**Proteins of Viscum album (European mistletoe) leaf mitochondria separated by blue-native gel complexome profiling (1 to 405 of 1216)**

European mistletoe is a hemiparasitic plant whose mitochondria lack respiratory complex I (the NADH dehydrogenase) and make relatively little ATP. Mitochondria were purified from young leaves and their membranes gently solubilized with a mild detergent. Intact protein complexes were then separated by blue-native gel electrophoresis, and the gel lane was cut into 54 slices that were each analysed by shotgun mass spectrometry. Proteins were identified against a mistletoe transcript-derived sequence database.

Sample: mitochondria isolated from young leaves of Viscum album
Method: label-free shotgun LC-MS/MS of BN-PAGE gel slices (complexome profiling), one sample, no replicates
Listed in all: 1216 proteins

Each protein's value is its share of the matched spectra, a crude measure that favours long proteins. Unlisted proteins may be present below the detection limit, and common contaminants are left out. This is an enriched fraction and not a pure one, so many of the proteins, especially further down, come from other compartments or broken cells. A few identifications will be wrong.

TRINITY_DN117679_c2_g1_i1 – Glycine dehydrogenase (decarboxylating), mitochondrial | 2.7%
TRINITY_DN132764_c2_g1_i2 | 1.9%
VaGs14513 – ATP synthase subunit beta | 1.8%
TRINITY_DN94491_c0_g1_i1 – Chaperonin CPN60-2, mitochondrial | 1.8%
VaGs17579 – Chaperonin CPN60-2, mitochondrial | 1.5%
TRINITY_DN159633_c0_g1_i1 | 1.4%
VaGs26013 – Oxoglutarate dehydrogenase (succinyl-transferring) | 1.2%
VaGs00047 – Aminomethyltransferase, mitochondrial | 1.2%
VaGs11441 | 1.1%
TRINITY_DN156584_c2_g1_i1 | 1%
VaGs15708 – Gamma aminobutyrate transaminase 1, mitochondrial | 1%
TRINITY_DN99185_c1_g1_i1 – Benzaldehyde dehydrogenase, mitochondrial | 1%
VaGs18150 – ADP/ATP translocase | 0.98%
VaGs13770 | 0.93%
TRINITY_DN156946_c1_g1_i1 – NADH:ubiquinone reductase (non-electrogenic) | 0.92%
TRINITY_DN162430_c2_g10_i1 – heat shock 70 kDa protein, mitochondrial-like | 0.9%
VaGs28470 – Prohibitin | 0.82%
VaGs04283 – Probable mitochondrial-processing peptidase subunit beta, mitochondrial | 0.81%
TRINITY_DN148319_c0_g1_i1 – Prohibitin | 0.79%
TRINITY_DN170150_c0_g3_i1 – Putative Pentatricopeptide repeat-containing protein isoform 1 | 0.75%
VaGs35326 | 0.71%
VaGs20769 – Pyruvate dehydrogenase E1 component subunit alpha-1, mitochondrial | 0.68%
VaGs01092 – Elongation factor Tu | 0.67%
TRINITY_DN153332_c0_g2_i1 – External alternative NAD(P)H-ubiquinone oxidoreductase B2, mitochondrial | 0.64%
VaGs19615 – uncharacterized protein LOC104597307 | 0.63%
TRINITY_DN153479_c10_g1_i2 | 0.63%
VaGs07611 – Dihydrolipoyllysine-residue succinyltransferase | 0.62%
VaGs12320 – Probable L-ascorbate peroxidase 4, peroxisomal | 0.6%
VaGs29795 – Mitochondrial-processing peptidase subunit alpha | 0.6%
VaGs20586 – Succinate--CoA ligase | 0.59%
TRINITY_DN159533_c3_g4_i1 – PHB domain-containing protein | 0.58%
TRINITY_DN162430_c2_g5_i1 – heat shock 70 kDa protein, mitochondrial isoform X2 | 0.56%
VaGs04990 – Succinate-semialdehyde dehydrogenase, mitochondrial | 0.56%
TRINITY_DN149743_c1_g2_i1 | 0.54%
TRINITY_DN138265_c0_g1_i1 – Succinate dehydrogenase [ubiquinone] flavoprotein subunit 1, mitochondrial | 0.51%
TRINITY_DN117378_c2_g1_i1 – Methylmalonate-semialdehyde dehydrogenase (CoA acylating) | 0.51%
VaGs07438 – ATP-dependent zinc metalloprotease FTSH 10, mitochondrial | 0.51%
TRINITY_DN220470_c0_g1_i1 – Internal alternative NAD(P)H-ubiquinone oxidoreductase A2, mitochondrial | 0.5%
VaGs15913 – Malic enzyme | 0.5%
TRINITY_DN19079_c0_g1_i1 – Formate dehydrogenase, mitochondrial | 0.49%
VaGs37149 – Chaperone protein ClpB4, mitochondrial | 0.48%
TRINITY_DN162534_c1_g8_i1 – No Annotation | 0.48%
VaGs34860 – Mitochondrial outer membrane protein porin of 36 kDa | 0.46%
VaGs26501 – Mitochondrial carnitine/acylcarnitine carrier-like protein | 0.46%
TRINITY_DN171150_c0_g1_i1 – Tetratricopeptide repeat (TPR)-like superfamily protein | 0.43%
VaGs25707 – Mitochondrial import receptor subunit TOM40-1-like protein | 0.43%
TRINITY_DN152848_c0_g1_i1 – Fumarate hydratase | 0.42%
TRINITY_DN127372_c0_g1_i1 – L-ascorbate peroxidase | 0.42%
TRINITY_DN162898_c0_g1_i1 – Mitochondrial outer membrane protein porin 2 | 0.41%
VaGs29119 – Isocitrate dehydrogenase | 0.41%
VaGs00656 – Pyruvate dehydrogenase E1 component subunit beta | 0.39%
VaGs17228 – Dihydrolipoyl dehydrogenase 1, mitochondrial | 0.39%
TRINITY_DN145528_c1_g1_i1 – Benzaldehyde dehydrogenase, mitochondrial | 0.39%
VaGs04476 – Malic enzyme | 0.39%
TRINITY_DN156752_c0_g3_i1 – Putative FAD/NAD(P)-binding oxidoreductase family protein | 0.38%
TRINITY_DN163593_c1_g1_i1 – Putative chaperone protein dnaJ 13 | 0.38%
VaGs19073 – Catalase isozyme 1 | 0.38%
TRINITY_DN162343_c11_g3_i1 | 0.38%
TRINITY_DN158820_c1_g3_i1 | 0.38%
VaGs07266 – Benzaldehyde dehydrogenase, mitochondrial | 0.37%
VaGs34194 – ABC1 domain-containing protein | 0.37%
VaGs01108 – Cysteine desulfurase, mitochondrial | 0.37%
VaGs13256 – Mitochondrial-processing peptidase subunit alpha | 0.37%
VaGs22118 – Polyribonucleotide nucleotidyltransferase 2, mitochondrial | 0.36%
VaGs09253 – Pentatricopeptide repeat-containing protein At3g22670, mitochondrial | 0.36%
TRINITY_DN123207_c0_g1_i2 | 0.36%
TRINITY_DN166210_c10_g19_i1 – NADH:ubiquinone reductase (non-electrogenic) | 0.35%
TRINITY_DN155721_c0_g1_i4 | 0.35%
VaGs08140 – Mitochondrial proton/calcium exchanger protein | 0.35%
TRINITY_DN166088_c3_g1_i1 – M16C_associated domain-containing protein | 0.35%
VaGs31247 – NAD(P)-bd_dom domain-containing protein | 0.34%
VaGs28830 – Mitochondrial phosphate carrier protein 3, mitochondrial | 0.34%
VaGs32011 – DEAD-box ATP-dependent RNA helicase 53, mitochondrial | 0.34%
VaGs12745 | 0.33%
TRINITY_DN156824_c1_g3_i1 | 0.33%
TRINITY_DN157419_c0_g1_i1 | 0.32%
VaGs21455 – Phosphoenolpyruvate carboxylase family protein isoform 2 | 0.32%
VaGs33391 – Arginase 1, mitochondrial | 0.32%
VaGs06907 – Monodehydroascorbate reductase 4, peroxisomal | 0.32%
TRINITY_DN147793_c2_g4_i1 | 0.32%
TRINITY_DN161691_c1_g1_i1 – Superoxide dismutase | 0.32%
TRINITY_DN148765_c0_g2_i1 | 0.31%
TRINITY_DN164837_c0_g1_i1 | 0.31%
VaGs09754 – ATP synthase subunit gamma, mitochondrial | 0.31%
VaGs24540 – Cytochrome b-c1 complex subunit Rieske-3, mitochondrial | 0.3%
VaGs05095 – AAA domain-containing protein | 0.3%
VaGs10872 – Glycerol-3-phosphate dehydrogenase | 0.3%
VaGs00338 – Mitochondrial outer membrane protein porin of 36 kDa | 0.29%
TRINITY_DN161324_c13_g18_i1 | 0.28%
VaGs00142 | 0.28%
VaGs15215 – RuBisCO large subunit-binding protein subunit alpha, chloroplastic | 0.27%
TRINITY_DN91855_c0_g1_i1 – No Annotation | 0.27%
VaGs21531 – Probable sarcosine oxidase | 0.27%
VaGs20237 | 0.26%
TRINITY_DN159624_c1_g17_i1 | 0.26%
TRINITY_DN169518_c10_g3_i1 | 0.26%
VaGs17034 – Leucine aminopeptidase 2, chloroplastic | 0.26%
VaGs25209 – Succinate--CoA ligase | 0.26%
VaGs10837 | 0.26%
VaGs29615 – Succinate dehydrogenase [ubiquinone] iron-sulfur subunit, mitochondrial | 0.26%
VaGs02478 – Mitochondrial outer membrane protein porin of 34 kDa | 0.25%
TRINITY_DN136081_c0_g5_i1 | 0.25%
VaGs16765 – Dihydroorotate dehydrogenase (quinone), mitochondrial | 0.25%
TRINITY_DN157415_c0_g2_i1 | 0.24%
TRINITY_DN92575_c1_g1_i1 – ATP synthase subunit delta', mitochondrial | 0.24%
TRINITY_DN242947_c0_g1_i1 – Alanine aminotransferase 2, mitochondrial | 0.24%
VaGs20962 – Isocitrate dehydrogenase | 0.24%
TRINITY_DN166635_c4_g5_i1 – ATP synthase subunit beta, chloroplastic | 0.23%
TRINITY_DN142163_c0_g2_i1 – NAD(P)H-hydrate epimerase | 0.22%
VaGs24805 – Mitochondrial import receptor subunit TOM20 | 0.22%
TRINITY_DN163545_c0_g2_i2 | 0.22%
VaGs29064 | 0.22%
TRINITY_DN159106_c1_g2_i1 – No Annotation | 0.21%
VaGs13982 – No Annotation | 0.21%
TRINITY_DN160717_c0_g1_i4 | 0.21%
TRINITY_DN161369_c0_g1_i2 | 0.21%
TRINITY_DN162072_c0_g3_i1 – AAA domain-containing protein | 0.2%
TRINITY_DN166641_c6_g5_i1 | 0.2%
TRINITY_DN19336_c0_g1_i1 – Selenoprotein O | 0.19%
TRINITY_DN146076_c0_g1_i1 | 0.19%
VaGs24626 – Superoxide dismutase | 0.19%
VaGs25473 – ATP synthase subunit O, mitochondrial | 0.19%
TRINITY_DN162440_c0_g1_i1 | 0.19%
TRINITY_DN153365_c0_g2_i1 – PKS_ER domain-containing protein | 0.19%
VaGs17561 – Aldedh domain-containing protein | 0.19%
VaGs14065 – No Annotation | 0.19%
TRINITY_DN161143_c1_g3_i1 – Pentatricopeptide repeat | 0.19%
TRINITY_DN89437_c1_g1_i1 | 0.19%
VaGs25374 – Elongation factor Ts, mitochondrial | 0.18%
VaGs23243 – Protein-serine/threonine kinase | 0.18%
TRINITY_DN151393_c10_g37_i1 – ATP synthase subunit alpha, chloroplastic | 0.18%
VaGs07257 | 0.18%
VaGs21135 – 3-methyl-2-oxobutanoate hydroxymethyltransferase | 0.18%
VaGs35361 – Mitochondrial pyruvate carrier | 0.18%
VaGs21004 | 0.18%
TRINITY_DN139320_c0_g3_i1 | 0.18%
VaGs10461 – Photosystem I P700 chlorophyll a apoprotein A2 | 0.18%
TRINITY_DN154701_c1_g1_i1 – Mitochondrial adenine nucleotide transporter ADNT1 | 0.18%
VaGs17380 – Multiple organellar RNA editing factor 8, chloroplastic/mitochondrial | 0.18%
VaGs26523 – Sulfurtransferase | 0.18%
VaGs28339 – Glutamate dehydrogenase 2 | 0.18%
TRINITY_DN132740_c3_g23_i1 – Photosystem II CP47 reaction center protein | 0.18%
TRINITY_DN121520_c1_g1_i1 | 0.17%
VaGs07100 | 0.17%
TRINITY_DN153610_c0_g1_i1 – Pentatricopeptide repeat-containing protein At5g15980, mitochondrial | 0.17%
TRINITY_DN153460_c1_g1_i1 | 0.17%
VaGs13063 – Putative Pentatricopeptide repeat-containing protein isoform 1 | 0.17%
TRINITY_DN243085_c0_g1_i1 – Cytochrome b-c1 complex subunit 7 | 0.17%
VaGs08086 – Acyl-coenzyme A oxidase 3, peroxisomal | 0.17%
VaGs12518 | 0.17%
VaGs27204 – Glutaredoxin-dependent peroxiredoxin | 0.17%
TRINITY_DN19098_c4_g1_i1 – Ribulose bisphosphate carboxylase/oxygenase activase, chloroplastic | 0.16%
TRINITY_DN122478_c0_g1_i1 | 0.16%
TRINITY_DN150605_c4_g1_i1 | 0.16%
TRINITY_DN75807_c0_g1_i1 – Adenylate kinase | 0.16%
VaGs00676 – Acyl-coenzyme A thioesterase 4, mitochondrial | 0.16%
TRINITY_DN142338_c0_g1_i1 | 0.16%
VaGs38808 – No Annotation | 0.16%
TRINITY_DN158000_c0_g3_i1 | 0.16%
TRINITY_DN160568_c1_g5_i1 | 0.16%
VaGs13363 – Pentatricopeptide repeat-containing protein, mitochondrial | 0.16%
VaGs32236 – Putative tetratricopeptide-like helical domain-containing protein | 0.16%
TRINITY_DN149595_c9_g1_i1 – Ribulose bisphosphate carboxylase small subunit | 0.16%
VaGs37231 – No Annotation | 0.16%
VaGs01290 | 0.16%
TRINITY_DN166516_c0_g1_i1 – Mitochondrial phosphate carrier protein 3, mitochondrial | 0.15%
TRINITY_DN154996_c1_g3_i1 – Putative FAD-linked oxidases family protein isoform 1 | 0.15%
VaGs20603 – 3-deoxy-manno-octulosonate cytidylyltransferase, mitochondrial | 0.15%
TRINITY_DN162768_c0_g3_i1 – GrpE protein homolog 2, mitochondrial | 0.15%
TRINITY_DN155624_c0_g2_i1 – PH domain-containing protein | 0.15%
VaGs09454 – DNA gyrase subunit B | 0.15%
TRINITY_DN163626_c1_g2_i1 – DEAD-box ATP-dependent RNA helicase 53, mitochondrial | 0.15%
TRINITY_DN159361_c0_g2_i1 | 0.15%
VaGs29944 | 0.14%
TRINITY_DN154679_c0_g1_i1 – Putative Gamma carbonic anhydrase 1, CA1 | 0.14%
TRINITY_DN145158_c4_g1_i1 | 0.14%
TRINITY_DN133442_c0_g1_i1 | 0.14%
TRINITY_DN145655_c1_g2_i1 – Chlorophyll a-b binding protein CP26, chloroplastic | 0.14%
VaGs04553 – DNA topoisomerase (ATP-hydrolyzing) | 0.14%
VaGs07478 | 0.14%
VaGs27728 – NADP-dependent glyceraldehyde-3-phosphate dehydrogenase | 0.14%
VaGs23602 – Mitochondrial outer membrane protein porin 4 | 0.14%
TRINITY_DN148103_c0_g2_i1 | 0.13%
VaGs17060 – Amidase domain-containing protein | 0.13%
VaGs26754 – No Annotation | 0.13%
VaGs24884 – ADP/ATP translocase | 0.13%
TRINITY_DN129790_c0_g3_i1 | 0.13%
VaGs02923 | 0.13%
VaGs29799 – No Annotation | 0.13%
VaGs19181 – Putative ABC1 protein At2g40090 | 0.13%
TRINITY_DN142290_c1_g3_i1 | 0.13%
TRINITY_DN165366_c2_g14_i1 – Cytochrome c oxidase subunit 2 | 0.13%
VaGs09860 – Photosystem I P700 chlorophyll a apoprotein A1 | 0.12%
VaGs22823 – Photosystem II CP43 reaction center protein | 0.12%
TRINITY_DN294725_c0_g1_i1 | 0.12%
VaGs17415 | 0.12%
VaGs38054 | 0.12%
TRINITY_DN82756_c0_g1_i1 – Mitochondrial import receptor subunit TOM20 | 0.12%
TRINITY_DN122307_c0_g2_i1 – uncharacterized protein LOC113730518 | 0.12%
TRINITY_DN156209_c0_g3_i2 | 0.12%
TRINITY_DN153077_c0_g2_i1 | 0.12%
VaGs00562 – puromycin-sensitive aminopeptidase isoform X1 | 0.11%
VaGs18400 | 0.11%
TRINITY_DN161385_c5_g14_i1 – PKS_ER domain-containing protein | 0.11%
TRINITY_DN152123_c1_g1_i1 | 0.11%
VaGs22752 – putative transferase At4g12130, mitochondrial | 0.11%
TRINITY_DN67550_c0_g1_i1 | 0.11%
TRINITY_DN119080_c1_g2_i1 | 0.11%
TRINITY_DN105417_c1_g1_i1 – Fructose-bisphosphate aldolase 2, chloroplastic | 0.11%
TRINITY_DN105836_c0_g2_i1 | 0.11%
VaGs29416 – uncharacterized protein LOC110411124 | 0.11%
TRINITY_DN163028_c2_g1_i1 | 0.11%
TRINITY_DN168286_c0_g4_i2 – No Annotation | 0.11%
VaGs23083 – No Annotation | 0.11%
TRINITY_DN88690_c0_g1_i1 – No Annotation | 0.11%
TRINITY_DN164552_c2_g1_i1 – Methylglutaconyl-CoA hydratase | 0.11%
VaGs18373 – pentatricopeptide repeat-containing protein At1g26460, mitochondrial | 0.11%
VaGs20143 – Mitochondrial import inner membrane translocase subunit TIM44-2 | 0.11%
VaGs30109 – acylpyruvase FAHD1, mitochondrial | 0.11%
VaGs32820 – Mitochondrial dicarboxylate carrier protein, putative | 0.11%
VaGs08117 – Pentatricopeptide repeat-containing protein | 0.11%
TRINITY_DN132765_c0_g7_i1 | 0.11%
VaGs25246 – Carbonic anhydrase, chloroplastic | 0.11%
VaGs28266 – Prostaglandin E synthase 2 | 0.1%
VaGs36028 – No Annotation | 0.1%
TRINITY_DN162315_c11_g2_i2 | 0.1%
TRINITY_DN161393_c5_g1_i1 – uncharacterized protein LOC111023476 | 0.1%
TRINITY_DN147047_c0_g2_i1 | 0.1%
VaGs37400 – Cytochrome c oxidase subunit 6a, mitochondrial | 0.1%
VaGs22826 – Isoleucine--tRNA ligase | 0.1%
VaGs10597 – Acyl-CoA dehydrogenase | 0.1%
TRINITY_DN142085_c0_g1_i1 – Probable GTP-binding protein OBGM, mitochondrial | 0.098%
TRINITY_DN169348_c1_g1_i1 | 0.098%
VaGs29612 – Putative Translin family protein isoform 1 | 0.096%
VaGs17948 – AAA domain-containing protein | 0.096%
VaGs22341 – NifU-like protein | 0.094%
VaGs24462 | 0.094%
TRINITY_DN146790_c0_g1_i1 – No Annotation | 0.093%
VaGs21572 – isovaleryl-CoA dehydrogenase, mitochondrial | 0.092%
TRINITY_DN161972_c2_g1_i1 – Protein DGS1, mitochondrial | 0.091%
VaGs34761 – No Annotation | 0.091%
TRINITY_DN121096_c0_g1_i1 – Chlorophyll a-b binding protein, chloroplastic | 0.09%
TRINITY_DN143650_c1_g2_i1 – Quinone-oxidoreductase homolog, chloroplastic | 0.09%
VaGs36078 – Photosystem I reaction center subunit II, chloroplastic | 0.089%
VaGs36343 – 10 kDa chaperonin, mitochondrial-like | 0.089%
TRINITY_DN170710_c0_g1_i1 | 0.089%
TRINITY_DN160034_c0_g1_i1 – Alanine--tRNA ligase | 0.089%
TRINITY_DN156575_c0_g3_i1 | 0.089%
VaGs17745 – COBW domain-containing protein 1-like | 0.088%
TRINITY_DN168531_c2_g11_i1 – Methylcrotonoyl-CoA carboxylase subunit alpha, mitochondrial | 0.088%
TRINITY_DN170548_c1_g1_i1 | 0.088%
TRINITY_DN156449_c0_g1_i1 – Intermediate cleaving peptidase 55, mitochondrial | 0.087%
VaGs08496 – Dihydrolipoyllysine-residue acetyltransferase component 2 of pyruvate dehydrogenase complex, mitochondrial | 0.087%
TRINITY_DN138450_c1_g3_i1 | 0.086%
TRINITY_DN153573_c0_g10_i2 | 0.086%
VaGs17536 – Pyr_redox_2 domain-containing protein | 0.086%
VaGs18846 – Pentatricopeptide repeat-containing protein At3g13160, mitochondrial | 0.085%
TRINITY_DN168492_c7_g6_i1 – Ubiquinone biosynthesis protein | 0.085%
TRINITY_DN159313_c0_g1_i3 – Haloacid dehalogenase-like hydrolase domain-containing protein | 0.085%
TRINITY_DN142826_c0_g4_i1 | 0.084%
VaGs22120 – Pentatricopeptide repeat-containing protein At4g35850, mitochondrial | 0.084%
TRINITY_DN151417_c12_g1_i1 – Oxygen-evolving enhancer protein 1, chloroplastic | 0.084%
TRINITY_DN142366_c0_g1_i1 | 0.083%
VaGs09251 – Pentatricopeptide repeat-containing protein At3g22670, mitochondrial | 0.082%
TRINITY_DN121063_c0_g1_i1 – RGS1-HXK1-interacting protein 1 | 0.082%
TRINITY_DN166249_c3_g4_i1 | 0.082%
TRINITY_DN82192_c0_g1_i1 – Thioredoxin domain-containing protein | 0.082%
TRINITY_DN138937_c0_g1_i1 – Mitochondrial pyruvate carrier | 0.082%
VaGs38386 | 0.082%
VaGs33130 | 0.082%
VaGs34170 – Zinc protease PQQL-like | 0.081%
VaGs31564 – NADH-cytochrome b5 reductase-like protein | 0.081%
TRINITY_DN154755_c1_g4_i1 – DUF1338 domain-containing protein | 0.08%
TRINITY_DN87492_c0_g1_i1 – Chaperone protein dnaJ GFA2, mitochondrial | 0.08%
VaGs03093 – Probable glutamyl endopeptidase, chloroplastic | 0.08%
VaGs21003 – Monodehydroascorbate reductase | 0.08%
TRINITY_DN166651_c2_g2_i1 | 0.08%
TRINITY_DN166522_c4_g12_i1 – tRNA ligase 1 | 0.08%
TRINITY_DN132699_c0_g1_i1 – No Annotation | 0.079%
TRINITY_DN152010_c0_g1_i1 – No Annotation | 0.079%
TRINITY_DN162558_c3_g1_i1 | 0.078%
TRINITY_DN165366_c2_g17_i1 | 0.078%
TRINITY_DN170509_c0_g1_i1 – Stromal 70 kDa heat shock-related protein, chloroplastic | 0.077%
VaGs34247 – Peptide deformylase | 0.077%
TRINITY_DN156136_c0_g2_i1 – Malate synthase | 0.076%
TRINITY_DN142638_c0_g2_i1 | 0.076%
VaGs36384 – Mitochondrial import receptor subunit TOM9-2 | 0.076%
TRINITY_DN138128_c0_g1_i1 | 0.076%
TRINITY_DN137256_c0_g1_i1 | 0.075%
VaGs11186 | 0.075%
VaGs35998 – Cytochrome b-c1 complex subunit 8 | 0.073%
VaGs17030 – Cytochrome c-type biogenesis protein CcmE homolog, mitochondrial | 0.073%
TRINITY_DN100386_c0_g1_i1 – Putative plastid-lipid-associated protein 6, chloroplastic | 0.072%
VaGs09257 – Pentatricopeptide repeat-containing protein At3g22670, mitochondrial | 0.072%
TRINITY_DN163982_c1_g4_i1 | 0.072%
VaGs09115 | 0.071%
TRINITY_DN1915_c0_g3_i1 | 0.071%
VaGs16538 | 0.07%
VaGs07095 | 0.07%
TRINITY_DN164154_c0_g1_i1 – uncharacterized protein LOC109002534 isoform X4 | 0.07%
TRINITY_DN163969_c2_g3_i1 | 0.07%
VaGs29688 – Phosphatidylglycerophosphate phosphatase 1, chloroplastic/mitochondrial | 0.069%
VaGs22312 – Photosystem I reaction center subunit III | 0.069%
TRINITY_DN153793_c2_g1_i1 | 0.069%
TRINITY_DN160197_c3_g1_i1 – No Annotation | 0.068%
TRINITY_DN169138_c3_g1_i1 | 0.068%
VaGs22964 – Photosystem II D2 protein | 0.068%
VaGs19668 | 0.067%
TRINITY_DN126944_c0_g1_i1 | 0.066%
VaGs01865 – 2-methylpropanoate--CoA ligase CCL4 | 0.066%
TRINITY_DN153555_c1_g1_i1 | 0.065%
VaGs18724 | 0.065%
VaGs21702 | 0.065%
TRINITY_DN162074_c2_g3_i1 – Cytochrome b | 0.065%
VaGs27505 – Aspartate aminotransferase | 0.064%
VaGs27027 | 0.064%
VaGs26801 – 3-ketoacyl-CoA thiolase 2, peroxisomal | 0.063%
VaGs24628 – Superoxide dismutase | 0.063%
TRINITY_DN151474_c1_g1_i1 – Phosphotransferase | 0.063%
TRINITY_DN167267_c8_g4_i10 | 0.063%
VaGs07366 – Pterin-binding domain-containing protein | 0.062%
VaGs07938 – Omp85 domain-containing protein | 0.062%
TRINITY_DN138504_c0_g2_i2 | 0.062%
TRINITY_DN166336_c6_g8_i1 | 0.062%
VaGs28950 – No Annotation | 0.062%
VaGs32499 – GrpE protein homolog 2, mitochondrial | 0.061%
VaGs06787 – Chlorophyll a-b binding protein, chloroplastic | 0.061%
VaGs35542 – Iron-sulfur cluster assembly protein | 0.061%
TRINITY_DN158151_c0_g1_i2 | 0.061%
TRINITY_DN163744_c3_g1_i1 | 0.061%
TRINITY_DN152834_c0_g1_i3 | 0.06%
TRINITY_DN146419_c0_g10_i1 – No Annotation | 0.06%
VaGs33923 | 0.06%
VaGs04590 – Peroxisomal acyl-coenzyme A oxidase 1 | 0.059%
TRINITY_DN156068_c2_g1_i1 – Stress-response A/B barrel domain-containing protein UP3 | 0.059%
TRINITY_DN158570_c3_g5_i1 | 0.059%
TRINITY_DN52487_c0_g1_i1 – 9,10[9',10']carotenoid cleavage dioxygenase | 0.058%
VaGs38597 – 10 kDa chaperonin, mitochondrial | 0.058%
TRINITY_DN157476_c1_g2_i1 | 0.058%
VaGs03089 – Protein TIC110, chloroplastic | 0.058%
TRINITY_DN163096_c1_g2_i1 | 0.057%
VaGs36209 – Frataxin, mitochondrial | 0.057%
TRINITY_DN164154_c0_g7_i2 – Uridine-cytidine kinase C | 0.056%
TRINITY_DN161583_c0_g1_i1 – Pentatricopeptide repeat-containing protein PNM1, mitochondrial | 0.056%
VaGs36806 – No Annotation | 0.056%
VaGs15799 – Pentatricopeptide repeat-containing protein At3g02650, mitochondrial | 0.056%
VaGs27949 – No Annotation | 0.056%
VaGs22602 – AB hydrolase-1 domain-containing protein | 0.055%
TRINITY_DN149698_c0_g1_i1 | 0.054%
TRINITY_DN159116_c0_g2_i1 – Cytochrome c oxidase assembly protein COX15 | 0.054%
VaGs26081 – FCP1 homology domain-containing protein | 0.054%
TRINITY_DN106989_c0_g1_i1 – No Annotation | 0.054%
VaGs28819 – haloacid dehalogenase-like hydrolase domain-containing protein 3 isoform X2 | 0.054%
VaGs29246 – Cytochrome c oxidase subunit 5b-1, mitochondrial | 0.054%
TRINITY_DN158732_c0_g2_i3 | 0.054%
VaGs32671 – Putative 4-hydroxy-4-methyl-2-oxoglutarate aldolase 3 | 0.054%
VaGs33930 – Putative translation initiation factor 2 | 0.053%
VaGs00971 – uncharacterized protein LOC104612184 | 0.052%
VaGs20662 – Dehydrogenase/reductase SDR family member 4 | 0.052%
VaGs34978 – No Annotation | 0.052%
VaGs16471 – Phosphoribulokinase | 0.052%
VaGs31982 – Delta(3,5)-Delta(2,4)-dienoyl-CoA isomerase, peroxisomal | 0.052%
TRINITY_DN166464_c0_g11_i2 | 0.051%
VaGs17923 – No Annotation | 0.051%
TRINITY_DN110247_c0_g1_i1 | 0.051%
VaGs25999 – uncharacterized protein At1g32220, chloroplastic isoform X2 | 0.05%
VaGs09508 | 0.05%
VaGs29267 | 0.05%
VaGs14310 | 0.05%
VaGs12104 – Clp R domain-containing protein | 0.05%
TRINITY_DN167034_c2_g2_i3 | 0.049%
TRINITY_DN149237_c1_g1_i1 – Folylpolyglutamate synthase | 0.049%
TRINITY_DN167095_c3_g4_i1 – Beta-glucosidase-like SFR2, chloroplastic | 0.049%
VaGs27945 – No Annotation | 0.049%
VaGs33411 – Succinate dehydrogenase 5 | 0.049%
VaGs03895 – DYW_deaminase domain-containing protein | 0.049%
TRINITY_DN159908_c3_g13_i1 | 0.048%
TRINITY_DN170676_c0_g1_i1 – Ferredoxin--NADP reductase, leaf isozyme, chloroplastic | 0.048%
VaGs26759 – Peroxisomal membrane protein 11C | 0.048%
VaGs38325 – Mitochondrial import receptor subunit TOM5 homolog | 0.047%
VaGs05143 – NAD(P)-binding domain containing protein | 0.047%
VaGs08321 – solute carrier family 25 member 44-like | 0.047%
TRINITY_DN165454_c7_g5_i1 | 0.047%
TRINITY_DN196501_c0_g1_i1 – ATP synthase gamma chain, chloroplastic | 0.047%
TRINITY_DN156051_c4_g1_i1 – Ribosomal protein S4 | 0.047%
VaGs28880 | 0.047%
VaGs29248 – Cytochrome c oxidase subunit 5b-2, mitochondrial | 0.047%
VaGs17705 – endoribonuclease YBEY, chloroplastic | 0.046%
VaGs18525 – Protein disulfide-isomerase | 0.046%
TRINITY_DN159594_c0_g6_i1 – Cytochrome c oxidase subunit 3 | 0.046%
TRINITY_DN150912_c1_g1_i1 | 0.046%
VaGs24171 | 0.045%
TRINITY_DN147089_c1_g1_i1 – small heat shock protein, chloroplastic-like | 0.045%
TRINITY_DN136289_c5_g1_i1 – Chlorophyll a-b binding protein 8, chloroplastic | 0.045%
VaGs16381 – Phosphopyruvate hydratase | 0.045%
TRINITY_DN170242_c8_g5_i1 | 0.045%
VaGs30456 – Ras-related protein RABB1b | 0.045%
VaGs35564 – Glycine cleavage system H protein, mitochondrial | 0.045%
TRINITY_DN165407_c4_g5_i1 – Glycine--tRNA ligase | 0.044%
VaGs04177 – 30S ribosomal protein S15, chloroplastic | 0.044%
VaGs18244 – Rhodanese-like domain-containing protein 4, chloroplastic | 0.044%
VaGs32668 – Mitochondrial thiamine pyrophosphate carrier like | 0.044%
TRINITY_DN156289_c2_g6_i1 | 0.044%
TRINITY_DN66236_c0_g1_i1 – Sex determination protein tasselseed-2 | 0.044%
VaGs24601 – Cytochrome b559 subunit alpha | 0.044%

The largest shares of the protein signal come from the glycine decarboxylase P and T proteins of photorespiration, the chaperonin CPN60, ATP synthase beta and several tricarboxylic acid cycle enzymes, including the 2-oxoglutarate dehydrogenase complex, succinate-CoA ligase, fumarase and isocitrate dehydrogenase. Alternative internal and external NAD(P)H dehydrogenases are also present, which fits a respiratory chain that lacks complex I. Values are percentage shares of the total, not absolute amounts. Many entries come from transcript assemblies without a functional annotation, and a peroxisomal ascorbate peroxidase points to some carry-over from other organelles.